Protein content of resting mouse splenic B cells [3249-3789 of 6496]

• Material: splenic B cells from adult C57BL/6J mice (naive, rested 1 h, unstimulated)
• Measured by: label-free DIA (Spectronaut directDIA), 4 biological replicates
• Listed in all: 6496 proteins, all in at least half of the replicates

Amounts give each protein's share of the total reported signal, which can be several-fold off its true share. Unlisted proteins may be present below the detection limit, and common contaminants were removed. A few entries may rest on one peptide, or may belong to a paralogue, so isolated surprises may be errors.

Rank,Gene,Accession,Share (ppm)
3249,Cbr4,Q91VT4,25
3250,Avl9,Q80U56,25
3251,Slc9a7,Q8BLV3,25
3252,Yeats4,Q9CR11,25
3253,Tle1,Q62440,25
3254,Polr2k,Q63871,24
3255,Abraxas1,Q8BPZ8,24
3256,Emc3,Q99KI3,24
3257,Alg10b,Q3UGP8,24
3258,Ndufaf2,Q59J78,24
3259,Mms19,Q9D071,24
3260,Ubl5,Q9EPV8,24
3261,Camk1d,Q8BW96,24
3262,Gopc,Q8BH60,24
3263,Cc2d1a,Q8K1A6,24
3264,Rufy3,Q9D394,24
3265,Ythdf2,Q91YT7,24
3266,Prdm15,E9Q8T2,24
3267,Gnpnat1,Q9JK38,24
3268,Slain2,Q8CI08,24
3269,Ptrh2,Q8R2Y8,24
3270,Ube2h,P62257,24
3271,Kpna4,O35343,24
3272,Slc25a22,Q9D6M3,24
3273,Borcs5,Q9D920,24
3274,Ahcyl1,Q80SW1,24
3275,Phax,Q9JJT9,24
3276,Mbd1,Q9Z2E2,24
3277,Fhl3,Q9R059,24
3278,Lars2,Q8VDC0,24
3279,Ubp1,Q811S7,24
3280,Tmem123,Q91Z22,24
3281,Pola2,P33611,24
3282,Nmd3,Q99L48,24
3283,Slx9,P58468,24
3284,Aftph,Q80WT5,24
3285,Txnl4a,P83877,24
3286,Naa35,Q6PHQ8,24
3287,Osbpl7,A2A716,24
3288,Rxrb,P28704,24
3289,Itgb3,O54890,24
3290,Mlh1,Q9JK91,24
3291,Tmem14c,Q9CQN6,24
3292,Cox5a,P12787,24
3293,Tmx4,Q8C0L0,24
3294,Ap1s3,Q7TN05,24
3295,Chd7,A2AJK6,24
3296,Babam1,Q3UI43,24
3297,Mtnd4,P03911,24
3298,Spice1,Q8C804,24
3299,Csnk1g3,Q8C4X2,24
3300,Msh3,P13705,24
3301,Selenot,P62342,24
3302,Uqcrh,P99028,24
3303,Etnk1,Q9D4V0,24
3304,Vezf1,Q5SXC4,24
3305,Wipi2,Q80W47,24
3306,Hspbp1,Q99P31,24
3307,Cd82,P40237,23
3308,Agap2,Q3UHD9,23
3309,Gtf2e1,Q9D0D5,23
3310,Apoo,Q9DCZ4,23
3311,Pts,Q9R1Z7,23
3312,Rpf1,Q7TND5,23
3313,Mob2,Q8VI63,23
3314,Ppil3,Q9D6L8,23
3315,Ubqln2,Q9QZM0,23
3316,Gphn,Q8BUV3,23
3317,Phpt1,Q9DAK9,23
3318,Clcc1,Q99LI2,23
3319,Haus6,Q6NV99,23
3320,Ubxn6,Q99PL6,23
3321,Ehmt1,Q5DW34,23
3322,Vma22,Q8VE99,23
3323,Epn1,Q80VP1,23
3324,Trmt61a,Q80XC2,23
3325,Eif4enif1,Q9EST3,23
3326,Unc119b,Q8C4B4,23
3327,Nedd4,P46935,23
3328,Cog2,Q921L5,23
3329,Gigyf1,Q99MR1,23
3330,Suv39h1,O54864,23
3331,Ppm1d,Q9QZ67,23
3332,Prcc,Q9EQC8,23
3333,Raf1,Q99N57,23
3334,Ppp3cb,P48453,23
3335,Brpf1,B2RRD7,23
3336,Usp10,P52479,23
3337,Larp4,Q8BWW4,23
3338,Rmc1,Q8VC42,23
3339,Adam17,Q9Z0F8,23
3340,Mphosph6,Q9D1Q1,23
3341,Nsun5,Q8K4F6,23
3342,Abcb10,Q9JI39,23
3343,Dennd4c,A6H8H2,23
3344,Tmem168,Q91VX9,23
3345,Rab22a,P35285,23
3346,Scfd2,Q8BTY8,23
3347,Yars2,Q8BYL4,23
3348,Tmf1,B9EKI3,23
3349,Pdp1,Q3UV70,23
3350,Orc3,Q9JK30,23
3351,Ptges2,Q8BWM0,23
3352,Cdk5,P49615,23
3353,Gatb,Q99JT1,23
3354,Slfn5,Q8CBA2,23
3355,Tbc1d20,Q9D9I4,23
3356,Tacc1,Q6Y685,23
3357,Kgd4,Q9CQX8,23
3358,Itga2b,Q9QUM0,23
3359,Sdhc,Q9CZB0,23
3360,Nudt3,Q9JI46,23
3361,Hycc1,Q6P9N1,23
3362,Gatd1,Q8BFQ8,23
3363,Cd84,Q18PI6,23
3364,Rsbn1,Q80T69,23
3365,Slmap,Q3URD3,23
3366,Wars2,Q9CYK1,23
3367,Ndc1,Q8VCB1,23
3368,Ralgapb,Q8BQZ4,23
3369,Trim65,Q8BFW4,23
3370,Stx4,P70452,23
3371,Hexa,P29416,23
3372,Rpp38,Q80UU2,22
3373,Mpg,Q04841,22
3374,Ncoa2,Q61026,22
3375,Znf830,Q8R1N0,22
3376,Pitpnm1,O35954,22
3377,Syap1,Q9D5V6,22
3378,Pdcl3,Q8BVF2,22
3379,Leng8,Q8CBY3,22
3380,Chmp5,Q9D7S9,22
3381,Trim24,Q64127,22
3382,Rdh12,Q8BYK4,22
3383,Ccdc25,Q78PG9,22
3384,Tk2,Q9R088,22
3385,Dcun1d1,Q9QZ73,22
3386,Tom1,O88746,22
3387,Ccdc88c,Q6VGS5,22
3388,Pdpk1,Q9Z2A0,22
3389,Nsa2,Q9CR47,22
3390,Clec2d,Q91V08,22
3391,Q80WR5,Q80WR5,22
3392,Mrps35,Q8BJZ4,22
3393,Dgcr8,Q9EQM6,22
3394,Gbp2,Q9Z0E6,22
3395,Prim2,P33610,22
3396,Xrcc1,Q60596,22
3397,Mcat,Q8R3F5,22
3398,Cstb,Q62426,22
3399,Angel2,Q8K1C0,22
3400,Vps28,Q9D1C8,22
3401,Flnc,Q8VHX6,22
3402,Nxt1,Q9QZV9,22
3403,Mrpl2,Q9D773,22
3404,Abhd6,Q8R2Y0,22
3405,Keap1,Q9Z2X8,22
3406,Dhx35,A2ACQ1,22
3407,Npc2,Q9Z0J0,22
3408,Inpp1,P49442,22
3409,Atp11c,Q9QZW0,22
3410,Hira,Q61666,22
3411,Ccdc90b,Q8C3X2,22
3412,Mtif2,Q91YJ5,22
3413,Rassf5,Q5EBH1,22
3414,Zbtb7a,O88939,22
3415,Pno1,Q9CPS7,22
3416,Arl3,Q9WUL7,22
3417,Usp48,Q3V0C5,22
3418,Chst3,O88199,22
3419,Nkrf,Q8BY02,22
3420,Ube4a,E9Q735,22
3421,Foxo1,Q9R1E0,22
3422,Kif13b,A0A286YCV9,22
3423,Cog3,Q8CI04,22
3424,Tor1a,Q9ER39,22
3425,Q8R3Y5,Q8R3Y5,22
3426,Fmo5,P97872,22
3427,Taf3,Q5HZG4,22
3428,Srp14,P16254,22
3429,Banf1,O54962,22
3430,Ssr3,Q9DCF9,21
3431,Zbtb1,Q91VL9,21
3432,Vav3,Q9R0C8,21
3433,Nacc1,Q7TSZ8,21
3434,Atg7,Q9D906,21
3435,H2bc21,Q64524,21
3436,Limk2,O54785,21
3437,Uprt,B1AVZ0,21
3438,Syne1,Q6ZWR6,21
3439,Polr3c,Q9D483,21
3440,Ufc1,Q9CR09,21
3441,Ube2j1,Q9JJZ4,21
3442,Rdh11,Q9QYF1,21
3443,Arfgap1,Q9EPJ9,21
3444,Traf2,P39429,21
3445,Gtf2h2,Q9JIB4,21
3446,Scd1,P13516,21
3447,Nbn,Q9R207,21
3448,Emc2,Q9CRD2,21
3449,Gsk3a,Q2NL51,21
3450,Mrpl58,Q8R035,21
3451,Wbp2,P97765,21
3452,Fsaf1,Q8CIL4,21
3453,Cbll1,Q9JIY2,21
3454,Sigmar1,O55242,21
3455,Pank4,Q80YV4,21
3456,Adck1,Q9D0L4,21
3457,Ddx49,Q4FZF3,21
3458,Ubxn4,Q8VCH8,21
3459,Trex1,Q91XB0,21
3460,Dhx33,Q80VY9,21
3461,Pan2,Q8BGF7,21
3462,Gss,P51855,21
3463,Relb,Q04863,21
3464,Sptlc1,O35704,21
3465,Gemin4,Q3URX8,21
3466,Atp11b,Q6DFW5,21
3467,Trappc9,Q3U0M1,21
3468,Fbxo4,Q8CHQ0,21
3469,Nsrp1,Q5NCR9,21
3470,Lamtor1,Q9CQ22,21
3471,Foxred1,Q3TQB2,21
3472,Qtrt1,Q9JMA2,21
3473,Hagh,Q99KB8,21
3474,Ubfd1,Q78JW9,21
3475,Nob1,Q8BW10,21
3476,Elob,P62869,21
3477,Ndufaf7,Q9CWG8,21
3478,Baz2a,Q91YE5,21
3479,Hddc2,Q3SXD3,21
3480,Taf5l,Q91WQ5,21
3481,Txndc9,Q9CQ79,21
3482,Nedd4l,Q8CFI0,21
3483,Taf7,Q9R1C0,21
3484,Lpcat2,Q8BYI6,21
3485,Tomm20,Q9DCC8,21
3486,Tbc1d13,Q8R3D1,21
3487,Actr5,Q80US4,21
3488,Naa40,Q8VE10,21
3489,Gusb,P12265,21
3490,Gfer,P56213,21
3491,Kansl1,Q80TG1,21
3492,Sp2,Q9D2H6,21
3493,Upf3b,Q3ULL6,21
3494,Atg2a,Q6P4T0,21
3495,Rbck1,Q9WUB0,21
3496,Exoc5,Q3TPX4,21
3497,Mrpl44,Q9CY73,21
3498,Dglucy,Q8BH86,21
3499,Snx20,Q9D2Y5,21
3500,Aamp,J3QN89,21
3501,Ppp4r1,Q8K2V1,21
3502,Tbp,P29037,21
3503,Mcl1,P97287,20
3504,Reps1,O54916,20
3505,Psme4,Q5SSW2,20
3506,Nif3l1,Q9EQ80,20
3507,Nubp2,Q9R061,20
3508,Ctu2,Q3U308,20
3509,Nemp1,Q6ZQE4,20
3510,Mak16,Q8BGS0,20
3511,Tamm41,Q3TUH1,20
3512,Nsd1,O88491,20
3513,Cert1,Q9EQG9,20
3514,Emsy,Q8BMB0,20
3515,Alox12,P39655,20
3516,Znf740,Q6NZQ6,20
3517,Szrd1,Q6NXN1,20
3518,Rab24,P35290,20
3519,Atp6ap1,Q9R1Q9,20
3520,Pfn3,Q9DAD6,20
3521,Ndufaf1,Q9CWX2,20
3522,Ergic1,Q9DC16,20
3523,Timm23,Q9WTQ8,20
3524,Atp9b,P98195,20
3525,Prex1,Q69ZK0,20
3526,Eif2b1,Q99LC8,20
3527,Tbc1d9b,Q5SVR0,20
3528,Pan3,Q640Q5,20
3529,Fig4,Q91WF7,20
3530,Ate1,Q9Z2A5,20
3531,Tox4,Q8BU11,20
3532,Ncapg,E9PWG6,20
3533,Lyrm4,Q8K215,20
3534,Uhrf1,Q8VDF2,20
3535,Vps52,Q8C754,20
3536,Fyttd1,Q91Z49,20
3537,Ppp1r2,Q9DCL8,20
3538,Lsm7,Q9CQQ8,20
3539,Hsf1,P38532,20
3540,Tab1,Q8CF89,20
3541,Ppp2ca,P63330,20
3542,Twf1,Q91YR1,20
3543,Snx29,Q9D3S3,20
3544,Lin9,Q8C735,20
3545,Mtnd5,P03921,20
3546,Rnf2,Q9CQJ4,20
3547,Srd5a3,Q9WUP4,20
3548,Evi2b,Q8VD58,20
3549,Ntpcr,Q9CQA9,20
3550,Rp2,Q9EPK2,20
3551,Pnpla7,A2AJ88,20
3552,Dcun1d5,Q9CXV9,20
3553,Custos,Q3UY34,20
3554,Eif2ak4,Q9QZ05,20
3555,Nab2,Q61127,20
3556,Mau2,Q9D2X5,20
3557,Stat4,P42228,20
3558,Ptcd2,Q8R3K3,20
3559,Paxip1,Q6NZQ4,20
3560,Ube2q1,Q7TSS2,20
3561,Tmem87a,Q8BXN9,20
3562,Ghitm,Q91VC9,20
3563,Ppm1b,P36993,20
3564,Sephs2,P97364,20
3565,Bcs1l,Q9CZP5,20
3566,Fdps,Q920E5,20
3567,Runx3,Q64131,20
3568,Pf4,Q9Z126,20
3569,Rpusd2,Q149F1,20
3570,Tmem30a,Q8VEK0,20
3571,Rasa1,E9PYG6,20
3572,Afg3l1,Q920A7,20
3573,Trappc1,Q5NCF2,20
3574,Prps1l1,Q32M04,19
3575,Mrpl43,Q99N89,19
3576,Tprg1l,Q9DBS2,19
3577,Dynll1,P63168,19
3578,Dcxr,Q91X52,19
3579,Trabd,Q99JY4,19
3580,Cryzl1,Q921W4,19
3581,Trim56,Q80VI1,19
3582,Bcap29,Q61334,19
3583,Gsr,P47791,19
3584,Tbce,Q8CIV8,19
3585,Brwd1,Q921C3,19
3586,Cops7b,Q8BV13,19
3587,Mga,A2AWL7,19
3588,Gpalpp1,Q69ZC8,19
3589,Aaas,P58742,19
3590,Btla,Q7TSA3,19
3591,Kansl3,A2RSY1,19
3592,Nsmaf,O35242,19
3593,Slc25a53,A2AF28,19
3594,Mrpl18,Q9CQL5,19
3595,Commd5,Q8R395,19
3596,Zbp1,Q9QY24,19
3597,Zfp62,Q8C827,19
3598,Tbck,Q8BM85,19
3599,Crk,Q64010,19
3600,Dhx34,Q9DBV3,19
3601,Dennd4a,E9Q8V6,19
3602,Rb1,P13405,19
3603,Nsmce2,Q91VT1,19
3604,Ccnh,Q61458,19
3605,Dhx57,Q6P5D3,19
3606,Gga1,Q8R0H9,19
3607,Arrb2,Q91YI4,19
3608,Guk1,Q64520,19
3609,Exoc6,Q8R313,19
3610,Dhx40,Q6PE54,19
3611,Tmem243,A0A0G2JEH3,19
3612,Sec61g,P60060,19
3613,Iscu,Q9D7P6,19
3614,Clptm1l,Q8BXA5,19
3615,Poldip2,Q91VA6,19
3616,Mtf2,Q02395,19
3617,Gm12250,Q0GUM3,19
3618,Isg15,Q64339,19
3619,Aida,Q8C4Q6,19
3620,Lztfl1,Q9JHQ5,19
3621,Pex14,Q9R0A0,19
3622,Itgb1,P09055,19
3623,P01654,P01654,19
3624,Cd81,P35762,19
3625,Nfatc3,P97305,19
3626,Tars3,Q8BLY2,19
3627,Heatr6,Q6P1G0,19
3628,Ggps1,Q9WTN0,19
3629,Comt,O88587,19
3630,Yju2,Q9D6J3,19
3631,Atp2c1,Q80XR2,19
3632,Emc8,O70378,19
3633,Thap11,Q9JJD0,19
3634,Icam1,P13597,19
3635,Armc1,Q9D7A8,19
3636,Xpo6,Q924Z6,19
3637,Tpm1,P58771,19
3638,Mfsd10,Q9D2V8,19
3639,Inpp5b,Q8K337,19
3640,Marchf5,Q3KNM2,19
3641,Usp34,Q6ZQ93,19
3642,Gmds,Q8K0C9,19
3643,Ngly1,Q9JI78,19
3644,Sco1,Q5SUC9,19
3645,Bcas3,Q8CCN5,19
3646,Cog5,Q8C0L8,19
3647,Jak3,Q62137,19
3648,Mrpl40,Q9Z2Q5,19
3649,Slc1a5,P51912,19
3650,Hdac3,O88895,19
3651,Ndufc2,Q9CQ54,19
3652,Zfyve26,Q5DU37,18
3653,Rbl2,Q64700,18
3654,Adap1,E9PY16,18
3655,Slc25a24,Q8BMD8,18
3656,Ivns1abp,Q920Q8,18
3657,Gys1,Q9Z1E4,18
3658,Ankrd17,Q99NH0,18
3659,Znf598,Q80YR4,18
3660,B2m,P01887,18
3661,Wdr73,Q9CWR1,18
3662,Memo1,Q91VH6,18
3663,Casp2,P29594,18
3664,Niban3,D3YZB0,18
3665,Rmdn1,Q9DCV4,18
3666,Tbcel,Q8C5W3,18
3667,Ipo11,Q8K2V6,18
3668,Ciz1,Q3UUV0,18
3669,Mff,Q6PCP5,18
3670,Ppp4r3b,Q922R5,18
3671,Coq8a,Q60936,18
3672,Kat2a,Q9JHD2,18
3673,Mrpl17,Q9D8P4,18
3674,Mrpl16,Q99N93,18
3675,Lamtor3,O88653,18
3676,Tubal3,Q3UX10,18
3677,Brd7,O88665,18
3678,Osbpl11,Q8CI95,18
3679,P01675,P01675,18
3680,Ccdc51,Q3URS9,18
3681,Ranbp10,Q6VN19,18
3682,Mrgbp,Q9DAT2,18
3683,Slc25a19,Q9DAM5,18
3684,Stx12,Q9ER00,18
3685,Mon1b,Q8BMQ8,18
3686,Oxa1l,Q8BGA9,18
3687,Zmat2,Q9CPW7,18
3688,Synj1,Q8CHC4,18
3689,Pip4p1,Q3TWL2,18
3690,Mtmr12,Q80TA6,18
3691,Rab30,Q923S9,18
3692,Lypla1,P97823,18
3693,Pptc7,Q6NVE9,18
3694,Ubr7,Q8BU04,18
3695,Terf1,P70371,18
3696,Mdm1,Q9D067,18
3697,Get4,Q9D1H7,18
3698,Ubqln1,Q8R317,18
3699,Zbtb2,Q3V3W4,18
3700,Abhd16a,Q9Z1Q2,18
3701,Exog,Q8C163,18
3702,Vav2,Q60992,18
3703,Kdsr,Q6GV12,18
3704,Vkorc1l1,Q6TEK5,18
3705,Oxr1,Q4KMM3,18
3706,Tmem126a,Q9D8Y1,18
3707,Ano10,Q8BH79,18
3708,L2hgdh,Q91YP0,18
3709,Pou2f1,P25425,18
3710,Serinc3,Q9QZI9,18
3711,Nfya,P23708,18
3712,Kifc1,Q9QWT9,18
3713,Gosr1,O88630,18
3714,Taf6l,Q8R2K4,18
3715,Selenoo,Q9DBC0,18
3716,Spi1,P17433,18
3717,Coq8b,Q566J8,18
3718,Cic,Q924A2,18
3719,Slc25a46,Q9CQS4,18
3720,Fxr2,Q9WVR4,18
3721,Galnt2,Q6PB93,18
3722,Bicd2,Q921C5,18
3723,Btrc,Q3ULA2,18
3724,Myo1d,Q5SYD0,18
3725,Zcchc17,Q9ESX4,17
3726,Larp4b,Q6A0A2,17
3727,Patl1,Q3TC46,17
3728,Ano6,Q6P9J9,17
3729,Endod1,Q8C522,17
3730,Wdr7,Q920I9,17
3731,Pdxdc1,Q99K01,17
3732,Ciao3,Q7TMW6,17
3733,Gtf2e2,Q9D902,17
3734,Ndufs6,P52503,17
3735,Stub1,Q9WUD1,17
3736,Tbpl1,P62340,17
3737,Tmem167a,Q9CR64,17
3738,Stat5a,P42230,17
3739,Pus7l,Q8CE46,17
3740,Ddrgk1,Q80WW9,17
3741,Bmp2k,Q91Z96,17
3742,Tnfaip8l1,Q8K288,17
3743,Fgr,P14234,17
3744,Dut,Q9CQ43,17
3745,Sirt1,Q923E4,17
3746,Tfb1m,Q8JZM0,17
3747,Eif1ax,Q8BMJ3,17
3748,Erlin1,Q91X78,17
3749,Dnajc10,Q9DC23,17
3750,Erg28,Q9ERY9,17
3751,Mrps16,Q9CPX7,17
3752,Mrpl22,Q8BU88,17
3753,P01638,P01638,17
3754,Lpp,Q8BFW7,17
3755,Cisd3,B1AR13,17
3756,Golph3,Q9CRA5,17
3757,Dennd2d,Q91VV4,17
3758,Trmu,Q9DAT5,17
3759,Mnat1,P51949,17
3760,Nrde2,Q80XC6,17
3761,Hus1,Q8BQY8,17
3762,Cyb5b,Q9CQX2,17
3763,Lactb2,Q99KR3,17
3764,Tmem106b,Q80X71,17
3765,Use1,Q9CQ56,17
3766,Acsl3,Q9CZW4,17
3767,Pias1,O88907,17
3768,Cdk6,Q64261,17
3769,Mapre2,Q8R001,17
3770,Eipr1,Q8K0G5,17
3771,Enoph1,Q8BGB7,17
3772,Glmn,Q8BZM1,17
3773,Pfkfb4,Q6DTY7,17
3774,Poc5,Q9DBS8,17
3775,Wac,Q924H7,17
3776,Gbp5,Q8CFB4,17
3777,Mrpl28,Q9D1B9,17
3778,Kiaa2013,Q91X21,17
3779,Dis3l,Q8C0S1,17
3780,Usf1,Q61069,17
3781,Tmem11,Q8BK08,17
3782,Srek1,Q8BZX4,17
3783,Nsmce1,Q9D720,17
3784,Bckdha,P50136,17
3785,Phykpl,Q8R1K4,17
3786,Cytip,Q91VY6,17
3787,S100a11,P50543,17
3788,Abhd10,Q6PE15,17
3789,Gdpgp1,Q3TLS3,17